**ZMO0124 (ATPase-like protein) in Zymomonas mobilis**

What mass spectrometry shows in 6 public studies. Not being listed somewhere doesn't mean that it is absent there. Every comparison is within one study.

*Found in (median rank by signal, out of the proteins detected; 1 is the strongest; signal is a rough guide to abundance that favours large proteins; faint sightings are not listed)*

- cultured cells: no. 980 of 1500 (6 studies, 710 to 1100)

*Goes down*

- cellobiose-adapted growth vs glucose growth — cell pellets of Zymomonas mobilis ZM4 expressing Caulobacter crescentus glycosyl hydrolase GH3 — 3.3× (n=3)
- aerobic vs anaerobic growth, rich medium, stationary phase — Zymomonas mobilis ZM4 cells grown in rich medium with glucose — 2.4× (n=3)
- ammonium-limited shift to N2 fixation (2 h) vs ammonium-replete control at 2 h — anaerobic minimal-medium cultures of Zymomonas mobilis ZM4 grown on glucose — 1.7× (n=2)
- 6 h vs first sample during ammonium-limited shift to N2 fixation — anaerobic minimal-medium cultures of Zymomonas mobilis ZM4 grown on glucose — 2.8× (n=3)